## Cavia porcellus PCDH1, Uncharacterized protein

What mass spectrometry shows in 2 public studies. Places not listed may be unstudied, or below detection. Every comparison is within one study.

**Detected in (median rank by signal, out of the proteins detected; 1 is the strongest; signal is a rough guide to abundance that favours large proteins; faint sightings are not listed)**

  choroid | no. 2400 of 6700 (1 study)
  retina | no. 2700 of 6600 (1 study)

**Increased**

  aortic constriction plus isoproterenol heart failure vs sham control, in left ventricle free wall of guinea pig hearts: 1.4-fold (n=4)